## Mus musculus Glb1l2 – Beta-galactosidase-1-like protein 2

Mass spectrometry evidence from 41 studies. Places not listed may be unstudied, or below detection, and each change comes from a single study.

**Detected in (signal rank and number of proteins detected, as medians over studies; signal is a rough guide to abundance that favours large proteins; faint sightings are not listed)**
MIN6 cells — no. 860 of 8300 (1 study)
gonadal adipose tissue — no. 960 of 6400 (1 study)
sperm — no. 1000 of 4200 (3 studies, 410 to 1200)
gonadal white adipocytes — no. 1400 of 7600 (1 study)
subcutaneous adipose tissue — no. 2500 of 8700 (1 study)
visceral adipose tissue — no. 2600 of 8700 (1 study)
epididymal white adipose tissue — no. 2300 of 6200 (3 studies, 880 to 2500)
subcutaneous white adipose tissue — no. 2300 of 6100 (3 studies, 1400 to 3700)
kidney tubules — no. 2500 of 6100 (2 studies, 2200 to 2700)
retina — no. 2600 of 4800 (7 studies, 730 to 2900)
pancreatic islets — no. 3700 of 8400 (3 studies, 1500 to 3800)
mini-oocytes — no. 3100 of 6000 (1 study)
adipose tissue — no. 3700 of 6500 (1 study)
kidney — no. 3700 of 6300 (8 studies, middle half 3300 to 4000)
brown adipose tissue — no. 4000 of 6600 (2 studies, 2600 to 5400)
neural retina — no. 4000 of 6200 (2 studies, 3600 to 4300)
glomeruli — no. 6100 of 9700 (1 study)
liver — no. 7000 of 11000 (1 study)

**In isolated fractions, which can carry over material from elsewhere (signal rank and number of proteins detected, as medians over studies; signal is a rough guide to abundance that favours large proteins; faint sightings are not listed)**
adipocytes, extracellular vesicles — no. 360 of 1800 (1 study)

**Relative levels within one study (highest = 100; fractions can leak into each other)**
kidney 100, brain 13, liver 6
kidney 100, liver 30, brain 22
gonadal adipose tissue 100, subcutaneous white adipose tissue 54, kidney 12, stomach 6

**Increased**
high-fat diet-induced obesity vs chow-fed control, in inguinal white adipose tissue of adult male C57BL/6J mice: 2-fold (n=5)
4F mini-oocytes (day 21) vs in vivo fully grown oocytes, in oocyte-like cells (mini-oocytes) induced in culture from mouse embryonic stem cells vs fully grown oocytes collected from ovaries of mice: 1.6-fold (n=3)
beta-cell Vps41 knockout vs floxed control, in pancreatic islets of female mice: 1.6-fold (n=3)

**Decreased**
obese vs lean mice, ultracentrifugation-isolated AdEVs, in adipocyte-derived extracellular vesicles from epididymal white adipose tissue of male C57BL/6J mice, isolated by ultracentrifugation: 2.1-fold (n=4)
8 weeks high-fat diet vs 8 weeks regular chow, in epididymal visceral white adipose tissue of mice: quantified only in chow 8 wk (n=5)
4 weeks high-fat diet then 4 weeks chow vs 8 weeks regular chow, in epididymal visceral white adipose tissue of mice: quantified only in chow 8 wk (n=5)
medium from Atg7 knockout adipocytes vs medium from wild type adipocytes, both on high-fat diet, in medium conditioned for 24 h by gonadal white adipose tissue adipocytes from high-fat-diet-fed mice: 2.2-fold (n=4)
sepsis-associated acute kidney injury vs sepsis without kidney injury, both 24 h after LPS, in kidney of adult male C57BL/6 mice: 1.7-fold (n=6)
imiquimod with vehicle gel vs vehicle gel only, in back skin of adult mice: 1.7-fold (n=6)
cold (5 °C) vs thermoneutral (30 °C), 3 weeks, in subcutaneous white adipose tissue of male C57BL/6J mice: 2.2-fold (n=5)

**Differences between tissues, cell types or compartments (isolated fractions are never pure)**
kidney vs brain, in Mus musculus: 7.8-fold higher (n=2)
kidney vs brain, in Mus musculus: 4.4-fold higher (n=2)
outer nuclear layer vs photoreceptor segments, in control mice, in Mus musculus: 3.2-fold lower (n=6)